Title: bcp – thioredoxin-dependent peroxiredoxin, Clostridioides difficile [Q187D3]

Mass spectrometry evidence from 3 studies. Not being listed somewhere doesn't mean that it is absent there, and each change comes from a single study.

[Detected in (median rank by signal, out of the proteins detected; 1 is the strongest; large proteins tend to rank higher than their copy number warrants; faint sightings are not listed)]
• cultured cells — no. 800 of 1700 (2 studies, 520 to 1100)
• cultured cells (Clostridioides difficile with Agathobacter rectalis) — no. 1000 of 1700 (1 study)

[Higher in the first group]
• co-culture with Bifidobacterium longum (separated by transwell membrane, 10 h) vs monoculture, in Clostridioides difficile ATCC 9689 cells grown in RCM medium in a transwell bottom chamber: 2.6× (n=4)